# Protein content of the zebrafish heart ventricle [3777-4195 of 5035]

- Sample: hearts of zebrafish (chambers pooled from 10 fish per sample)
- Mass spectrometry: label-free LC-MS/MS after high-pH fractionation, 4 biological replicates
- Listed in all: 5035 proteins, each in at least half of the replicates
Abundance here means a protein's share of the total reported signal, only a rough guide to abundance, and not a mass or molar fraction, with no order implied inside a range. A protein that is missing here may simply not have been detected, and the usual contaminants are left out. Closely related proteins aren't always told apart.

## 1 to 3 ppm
abcg2a (ATP-binding cassette, sub-family G (WHITE), member 2a); abi2b (abl-interactor 2b); acbd6 (acyl-Coenzyme A binding domain containing 6); ace (angiotensin I converting enzyme (peptidyl-dipeptidase A) 1); acin1b (apoptotic chromatin condensation inducer 1b); acot8 (acyl-CoA thioesterase 8); acsl4a (acyl-CoA synthetase long-chain family member 4a); add2 (adducin 2 (beta)); AEBP1 (AE binding protein 1); ago3 (Protein argonaute-3); agr1; akap9 (A kinase (PRKA) anchor protein (yotiao) 9); akr1b1 (aldo-keto reductase family 1, member B1 (aldose reductase)); alas1 (aminolevulinate, delta-, synthetase 1); alg11 (asparagine-linked glycosylation 11, alpha-1,2-mannosyltransferase homolog (yeast)); ambp (alpha-1-microglobulin/bikunin precursor); ankmy2a (ankyrin repeat and MYND domain containing 2a); aox6 (aldehyde oxidase 1).
ap1s2 (adaptor-related protein complex 1, sigma 2 subunit); ap2s1 (adaptor-related protein complex 2, sigma 1 subunit); aprt (adenine phosphoribosyl transferase); aqp3a (aquaporin 3a); arhgap17a (Rho GTPase activating protein 17a); arl8a (ADP-ribosylation factor-like 8A); armc8 (armadillo repeat containing 8); ass1 (argininosuccinate synthetase 1); b3glcta (beta 1,3-galactosyltransferase-like a); bgnb (biglycan b); bin2b (bridging integrator 2b); bloc1s1 (biogenesis of lysosome-related organelles complex-1, subunit 1); braf (v-raf murine sarcoma viral oncogene homolog B1); brap (BRCA1 associated protein); brd4 (Bromodomain-containing protein 4); CABZ01055347.1 (Uncharacterized protein); CABZ01059406.1 (Uncharacterized protein); camk2a (calcium/calmodulin-dependent protein kinase (CaM kinase) II alpha).
camlg (calcium modulating ligand); carhsp1 (calcium regulated heat stable protein 1); casz1 (castor zinc finger 1); cbln13 (cerebellin 13); ccdc22 (coiled-coil domain containing 22); ccdc25 (Coiled-coil domain-containing protein 25); ccdc47 (coiled-coil domain containing 47); ccdc93 (coiled-coil domain containing 93); cd302 (Uncharacterized protein); cd36l2 (scavenger receptor class B, member 2); cd9a (CD9 antigen (p24) a); CDA; cdc42ep5 (CDC42 effector protein (Rho GTPase binding) 1b); chia.6 (chitinase, acidic.6); chkb (choline kinase beta); ciao1 (Probable cytosolic iron-sulfur protein assembly protein ciao1); clic5a (chloride intracellular channel 5a); cnot10 (CCR4-NOT transcription complex, subunit 10).
cnot2 (CCR4-NOT transcription complex, subunit 2); col18a1a (collagen type XVIII, alpha 1); col18a1b (collagen, type XVIII, alpha 1); commd2 (COMM domain containing 2); commd3 (COMM domain containing 3); comtb (Catechol O-methyltransferase B); COX7A2 (Uncharacterized protein); cpne5b (copine V); cpsf1 (cleavage and polyadenylation specific factor 1); cpsf3l (cleavage and polyadenylation specific factor 3-like); CR352290.1 (p21/Cdc42/Rac1-activated kinase 1); crtac1a (cartilage acidic protein 1a); cryabb (crystallin, alpha B, b); cryzl1 (crystallin, zeta (quinone reductase)-like 1); csnk2a2a (casein kinase 2 alpha 2a); ctdspl2a (CTD small phosphatase-like protein 2-A); ctps1a (CTP synthase 1a); ctsc (cathepsin C).
cuedc1b (CUE domain containing 1b); cwf19l1 (CWF19-like protein 1); cyp2ad3 (cytochrome P450, family 2, subfamily AD, polypeptide 3); cyp3c1 (cytochrome P450, family 3, subfamily c, polypeptide 1); dazap1 (DAZ associated protein 1); dcakd (dephospho-CoA kinase domain containing); ddrgk1 (DDRGK domain containing 1); decr2 (Peroxisomal 2,4-dienoyl-CoA reductase [(3E)-enoyl-CoA-producing]); dhrs7b (dehydrogenase/reductase (SDR family) member 7B); dnajc5ga (DnaJ (Hsp40) homolog, subfamily C, member 5 gamma a); dvl2 (dishevelled, dsh homolog 2 (Drosophila)); efnb2b (ephrin B2b); efnb3b (ephrin B3b); eif2s1a (eukaryotic translation initiation factor 2, subunit 1 alpha a); eif4ea (eukaryotic translation initiation factor 4ea); eipr1 (tumor suppressing subtransferable candidate 1); elmo1 (engulfment and cell motility 1 (ced-12 homolog, C. elegans)); elmod2 (ELMO/CED-12 domain containing 2).
emc8 (ER membrane protein complex subunit 8); engase (endo-beta-N-acetylglucosaminidase); ENSDARG00000014500; ENSDARG00000015599 (X-ray repair complementing defective repair in Chinese hamster cells 5); ENSDARG00000043851 (Uncharacterized protein); ENSDARG00000063542 (collagen, type IV, alpha 3 (Goodpasture antigen) binding protein); ENSDARG00000067562 (clathrin, heavy chain (Hc)); ENSDARG00000073898 (cytoskeleton associated protein 5); ENSDARG00000074920; ENSDARG00000075451 (FK506 binding protein 15, 133kDa); ENSDARG00000075483 (plexin A1); ENSDARG00000087850 (Uncharacterized protein); ENSDARG00000091302 (Uncharacterized protein); ENSDARG00000091806; ERBB4; ERGIC1 (endoplasmic reticulum-golgi intermediate compartment (ERGIC) 1); ero1a (ERO1-like (S. cerevisiae)); esama (endothelial cell adhesion molecule a).
f5 (coagulation factor V); f9b (coagulation factor IXb); fam107b (family with sequence similarity 107, member B); fam120a (family with sequence similarity 120A); fam60al (family with sequence similarity 60, member A, like); fbxo44 (F-box protein 44); fen1 (Flap endonuclease 1); flnb (filamin B, beta (actin binding protein 278)); flot1a (flotillin 1a); FMC1 (chromosome 7 open reading frame 55); fn1a (fibronectin 1a); gabarapl2 (GABA(A) receptor-associated protein-like 2); gabpa (GA-binding protein transcription factor, alpha subunit); gabpb2b (GA repeat binding protein, beta 2b); galnt7 (UDP-N-acetyl-alpha-D-galactosamine: polypeptide N-acetylgalactosaminyltransferase 7); gatad2ab (GATA zinc finger domain containing 2Ab); gatd1 (Parkinson disease 7 domain containing 1); gatsl2 (GATS protein-like 2).
gba2 (glucosidase, beta (bile acid) 2); git2b (G protein-coupled receptor kinase interactor 2b); gm2a (GM2 ganglioside activator); gna11a (guanine nucleotide binding protein (G protein), alpha 11a (Gq class)); gna13b (guanine nucleotide binding protein (G protein), alpha 13b); gnaia (guanine nucleotide binding protein (G protein), alpha inhibiting activity polypeptide a); golim4a (golgi integral membrane protein 4a); gpam (glycerol-3-phosphate acyltransferase, mitochondrial); gpx3 (glutathione peroxidase 3 (plasma)); grwd1 (glutamate-rich WD repeat containing 1); gtf2f1 (general transcription factor IIF, polypeptide 1); gtpbp1 (GTP binding protein 1); gtpbp6 (GTP binding protein 6 (putative)); gtpbp8 (GTP-binding protein 8); h6pd (hexose-6-phosphate dehydrogenase (glucose 1-dehydrogenase)); hacd2 (protein tyrosine phosphatase-like (proline instead of catalytic arginine), member b); hbl2 (hexose-binding lectin 2); hemk1 (HemK methyltransferase family member 1).
hmox1a (heme oxygenase (decycling) 1a); htt (huntingtin); ifih1 (interferon induced with helicase C domain 1); igic1s1 (immunoglobulin light iota constant 1, s1); igsf3 (immunoglobulin superfamily, member 3); im:6907446 (Ashwin); im:7138535 (family with sequence similarity 98, member C); inip (SOSS complex subunit C); ireb2 (iron-responsive element binding protein 2); isy1 (RAB43, member RAS oncogene family); ITGAL (integrin, alpha L (antigen CD11A (p180), lymphocyte function-associated antigen 1); itgav (integrin, alpha V); itm2ba (integral membrane protein 2Ba); itsn2b (intersectin 2b); jak1 (Janus kinase 1); kcnj14 (potassium inwardly-rectifying channel, subfamily J, member 14); kidins220b (kinase D-interacting substrate of 220b); kif1b (kinesin family member 1B).
klhl41a (Kelch-like protein 41a); kpna1 (karyopherin alpha 1 (importin alpha 5)); kpna5 (Importin subunit alpha-6); lamp2 (lysosomal membrane glycoprotein 2); lamtor2 (late endosomal/lysosomal adaptor, MAPK and MTOR activator 2); larp6 (La ribonucleoprotein domain family, member 6); lcn15 (lipocalin 15); lmbrd1 (LMBR1 domain containing 1); lmod2a (leiomodin 2 (cardiac) a); LOC796454 (RAB35, member RAS oncogene family); lrrc8da (leucine rich repeat containing 8 family, member Da); lrrfip1a (leucine rich repeat (in FLII) interacting protein 1a); man2b1 (mannosidase, alpha, class 2B, member 1); MAP4K4 (mitogen-activated protein kinase kinase kinase kinase 4); map4k5 (mitogen-activated protein kinase kinase kinase kinase 5); mapkapk3 (mitogen-activated protein kinase-activated protein kinase 3); maptb (microtubule-associated protein tau b); mcrip1 (Mapk-regulated corepressor-interacting protein 1).
metap1d (methionyl aminopeptidase type 1D (mitochondrial)); mical2b ([F-actin]-monooxygenase mical2b); micu1 (Calcium uptake protein 1, mitochondrial); micu2 (mitochondrial calcium uptake 2); mindy1 (Ubiquitin carboxyl-terminal hydrolase MINDY-1); mipep (mitochondrial intermediate peptidase); mmadhc (methylmalonic aciduria (cobalamin deficiency) cblD type, with homocystinuria); mms19 (MMS19 nucleotide excision repair homolog (S. cerevisiae)); mpped2 (metallophosphoesterase domain containing 2b); mrpl32 (mitochondrial ribosomal protein L32); mrps14 (mitochondrial ribosomal protein S14); mrps2 (mitochondrial ribosomal protein S2); mrto4 (mRNA turnover 4 homolog (S. cerevisiae)); mterf2 (MTERF domain containing 3); mybpc1 (myosin binding protein C, slow type); MYO18B (Uncharacterized protein); n6amt2 (N-6 adenine-specific DNA methyltransferase 2 (putative)); naa25 (N(alpha)-acetyltransferase 25, NatB auxiliary subunit).
naglu (N-acetylglucosaminidase, alpha); napgb (N-ethylmaleimide-sensitive factor attachment protein, gamma); nasp (nuclear autoantigenic sperm protein (histone-binding)); nat14 (N-acetyltransferase 14 (GCN5-related, putative)); ncaldb (neurocalcin delta b); ncbp2 (Nuclear cap-binding protein subunit 2); nckipsd (NCK interacting protein with SH3 domain); NDUFAF3 (NADH dehydrogenase (ubiquinone) complex I, assembly factor 3); nenf (neuron derived neurotrophic factor); nit1 (nitrilase 1); nitr1o (novel immune-type receptor 1n); NMNAT3 (nicotinamide nucleotide adenylyltransferase 3); nob1 (NIN1/RPN12 binding protein 1 homolog (S. cerevisiae)); nop10 (NOP10 ribonucleoprotein homolog (yeast)); npc1 (Niemann-Pick disease, type C1); nsdhl (NAD(P) dependent steroid dehydrogenase-like); nsun4 (NOL1/NOP2/Sun domain family, member 4); nubp2 (nucleotide binding protein 2 (MinD homolog, E. coli)).
nup37 (nucleoporin 37); nup88 (Nucleoporin 88); nxn (nucleoredoxin); osbpl2a (oxysterol binding protein-like 2a); osbpl9 (oxysterol binding protein-like 9); pak4 (p21 protein (Cdc42/Rac)-activated kinase 4); pank1b (pantothenate kinase 1b); papola (poly(A) polymerase alpha); pawr (PRKC, apoptosis, WT1, regulator); pcbd1 (6-pyruvoyl-tetrahydropterin synthase/dimerization cofactor of hepatocyte nuclear factor 1 alpha (TCF1)); pdap1a (pdgfa associated protein 1a); pde6d (phosphodiesterase 6D, cGMP-specific, rod, delta); pdlim2 (PDZ and LIM domain 2 (mystique)); pecam1 (platelet/endothelial cell adhesion molecule 1); pef1 (Peflin); pelo (Protein pelota homolog); pex14 (peroxisomal biogenesis factor 14); pex5 (peroxisomal biogenesis factor 5).
pfkfb2a (6-phosphofructo-2-kinase/fructose-2,6-biphosphatase 2a); pggt1b (protein geranylgeranyltransferase type I, beta subunit); pgm2l1 (phosphoglucomutase 2-like 1); PITHD1 (PITH (C-terminal proteasome-interacting domain of thioredoxin-like) domain containing 1); pkp3a (plakophilin 3a); pla2g4aa (cytosolic phospholipase a2); pla2g7 (phospholipase A2, group VII (platelet-activating factor acetylhydrolase, plasma)); pla2r1 (phospholipase A2 receptor 1, 180kDa); plod2 (procollagen-lysine, 2-oxoglutarate 5-dioxygenase 2); plrg1 (pleiotropic regulator 1); plscr3b (phospholipid scramblase 3b); pltp (phospholipid transfer protein); plxnb1a (plexin b1a); pnpla7b (patatin-like phospholipase domain containing 7b); polr2d (polymerase (RNA) II (DNA directed) polypeptide D); polr2l (polymerase (RNA) II (DNA directed) polypeptide L); pon2 (paraoxonase 2); ppcdc (phosphopantothenoylcysteine decarboxylase).
ppdpfa (Pancreatic progenitor cell differentiation and proliferation factor A); ppip5k1a (diphosphoinositol pentakisphosphate kinase 1); ppp1r11 (E3 ubiquitin-protein ligase PPP1R11); ppwd1 (peptidylprolyl isomerase domain and WD repeat containing 1); prcp (prolylcarboxypeptidase (angiotensinase C)); prkab1a (protein kinase, AMP-activated, beta 1 non-catalytic subunit, a); prkcdb (protein kinase C, delta b); prkci (Protein kinase C iota type); prkrira (protein-kinase, interferon-inducible double stranded RNA dependent inhibitor, repressor of (P58 repressor) a); prmt3 (protein arginine methyltransferase 3); prrc1 (Protein PRRC1); psmg1 (Proteasome assembly chaperone 1); psmg3 (proteasome (prosome, macropain) assembly chaperone 3); psph (phosphoserine phosphatase); ptcd2 (pentatricopeptide repeat domain 2); ptp4a3 (protein tyrosine phosphatase type IVA, member 3); ptpn23a (protein tyrosine phosphatase, non-receptor type 23, a); ptprc (protein tyrosine phosphatase, receptor type, C).
pus1 (pseudouridine synthase 1); rab13 (Ras-related protein Rab-13); rab3c (RAB3C, member RAS oncogene family); rab8a (RAB8A, member RAS oncogene family); RABGAP1 (RAB GTPase activating protein 1); rbbp5 (retinoblastoma binding protein 5); rbm17 (RNA binding motif protein 17); rbm22 (Pre-mRNA-splicing factor RBM22); rbm25b (RNA binding motif protein 25); rbm39a (RNA binding motif protein 39a); rbm39b (RNA binding motif protein 39b); rca2.2 (regulator of complement activation group 2 gene 2); rfk (riboflavin kinase); rgs12a (regulator of G-protein signaling 12a); rgs3 (regulator of G-protein signaling 3a); rhogc (ras homolog gene family, member Gc); ric8a (resistance to inhibitors of cholinesterase 8 homolog A); rilpl2 (RILP-like protein 2).
ripk1l (receptor (TNFRSF)-interacting serine-threonine kinase 1, like); rnf114 (ring finger protein 114); rnf123 (ring finger protein 123); rnf207b (RING finger protein 207); rngtt (mRNA-capping enzyme); rpap3 (RNA polymerase II associated protein 3); rps8b (ribosomal protein S8b); rufy3 (RUN and FYVE domain containing 3); rwdd (RWD domain containing 4); sacm1la (Phosphatidylinositol-3-phosphatase SAC1-A); sap18 (sin3-associated polypeptide); sart1 (squamous cell carcinoma antigen recognised by T cells); sbf1 (SET binding factor 1); scn12ab (sodium channel, voltage-gated, type XI, alpha subunit); sdf2 (stromal cell-derived factor 2); sdf2l1 (stromal cell-derived factor 2-like 1); sec24b (SEC24 family member B); sec63 (SEC63-like (S. cerevisiae)).
sel1l (sel-1 suppressor of lin-12-like (C. elegans)); septin3 (Neuronal-specific septin-3); serf2 (small EDRK-rich factor 2); SERPINA10 (Uncharacterized protein); sf3b4 (splicing factor 3b, subunit 4); shc1 (SHC (Src homology 2 domain containing) transforming protein 1); si:ch1073-280e3.1; si:ch211-153b23.5; si:ch211-186e20.2; si:ch211-214c7.4; si:ch211-286b5.5; si:ch73-173p19.1 (Uncharacterized protein); si:ch73-22o12.1; si:ch73-44m9.1; si:dkey-204f11.64 (si:dkey-204f11.64); si:dkey-98f17.5 (si:dkey-98f17.5); sin3aa (SIN3 homolog A, transcription regulator (yeast) a); sin3b (SIN3 homolog B, transcription regulator (yeast)).
slc12a2 (solute carrier family 12 (potassium/chloride transporters), member 2); slc25a26 (Mitochondrial S-adenosylmethionine carrier protein); slc25a29 (solute carrier family 25, member 29); slc25a32b (solute carrier family 25, member 32b); slc25a40 (Mitochondrial glutathione transporter SLC25A40); slc27a4 (solute carrier family 27 (fatty acid transporter), member 4); smarca1 (SWI/SNF related, matrix associated, actin dependent regulator of chromatin, subfamily a, member 1); smndc1 (Survival of motor neuron-related-splicing factor 30); smtnl1 (smoothelin-like 1); smyd5 (Protein-lysine N-trimethyltransferase SMYD5); sorbs3 (sorbin and SH3 domain containing 3); sord (sorbitol dehydrogenase); spra (sepiapterin reductase a); sptbn2 (spectrin, beta, non-erythrocytic 2); sptlc1 (serine palmitoyltransferase, long chain base subunit 1); sra1 (steroid receptor RNA activator 1); srsf4 (serine/arginine-rich splicing factor 4); ss18 (synovial sarcoma translocation, chromosome 18 (H. sapiens)).
stag1b (stromal antigen 1b); stk39 (serine threonine kinase 39); stmn1b (stathmin 1b); stub1 (STIP1 homology and U-Box containing protein 1); stx10 (Uncharacterized protein); stx16 (syntaxin 16); stx8 (syntaxin 8); supt16h (suppressor of Ty 16 homolog (S. cerevisiae)); surf4l (surfeit gene 4, like); SVIP (small VCP/p97-interacting protein); syap1 (synapse associated protein 1); synj1 (synaptojanin 1); tafazzin (Tafazzin); tap2t (si:dkey-57h18.2); TATDN3 (TatD DNase domain containing 3); TBC1D8B (TBC1 domain family, member 8B (with GRAM domain)); TCEB3C (transcription elongation factor B (SIII), polypeptide 3); tead3b (TEA domain family member 3 b).
tfcp2 (transcription factor CP2); thoc2 (THO complex 2); tjp1b (tight junction protein 1b); tmem2 (transmembrane protein 2); tmem70 (transmembrane protein 70); tnfrsfa (tumor necrosis factor receptor superfamily, member a); traf4a (tnf receptor-associated factor 4a); trappc11 (Trafficking protein particle complex subunit 11); trim35-28 (tripartite motif containing 35-28); tsnax (translin-associated factor X); tuba2 (tubulin, alpha 2); tubg1 (tubulin, gamma 1); txndc9 (thioredoxin domain containing 9); tyw1 (tRNA-yW synthesizing protein 1 homolog (S. cerevisiae)); UBA6 (ubiquitin-like modifier activating enzyme 6); ube2r2 (ubiquitin-conjugating enzyme E2R 2); ube4a (ubiquitination factor E4A (UFD2 homolog, yeast)); ubl7a (ubiquitin-like 7a (bone marrow stromal cell-derived)).
usf2 (upstream transcription factor 2, c-fos interacting); usp39 (ubiquitin specific peptidase 39); usp47 (ubiquitin specific peptidase 47); vac14 (Protein VAC14 homolog); vcam1b (vascular cell adhesion molecule 1); vcana (versican a); vps16 (vacuolar protein sorting protein 16); vps26bl (vacuolar protein sorting 26 homolog B, like); vps53 (vacuolar protein sorting 53 homolog (S. cerevisiae)); vti1b (vesicle transport through interaction with t-SNAREs homolog 1B (yeast)); wapla (wings apart-like homolog a (Drosophila)); wdfy1 (WD repeat and FYVE domain containing 1); wdr12 (Ribosome biogenesis protein wdr12); wdr26a (Uncharacterized protein); wdr5 (WD repeat domain 5); wdsub1 (WD repeat, sterile alpha motif and U-box domain containing 1); wipi2 (WD repeat domain, phosphoinositide interacting 2); wtap (Pre-mRNA-splicing regulator WTAP).
xab2 (XPA binding protein 2); xpo7 (exportin 7); ythdf2 (YTH domain-containing family protein 2); zc3h14 (Zinc finger CCCH domain-containing protein 14); zgc:110298 (phosphofructokinase, liver b); zgc:110626; zgc:113298; zgc:136439; zgc:136564 (chromosome 9 open reading frame 64); zgc:152808 (Uncharacterized protein); zgc:153722; zgc:162193; zgc:172122 (CD200 molecule); zgc:55891 (T-cell, immune regulator 1, ATPase, H+ transporting, lysosomal V0 subunit A3); zgc:56721 (striatin interacting protein 1); zgc:65943 (PRP4 pre-mRNA processing factor 4 homolog (yeast)); zgc:77056; zgc:77082 (4-hydroxy-2-oxoglutarate aldolase, mitochondrial).
zgc:85789 (chromosome 11 open reading frame 54); zgc:86718 (osteoclast stimulating factor 1); znf318 (Uncharacterized protein); znf622 (zinc finger protein 622); zw10 (ZW10 homolog, centromere/kinetochore protein (Drosophila)).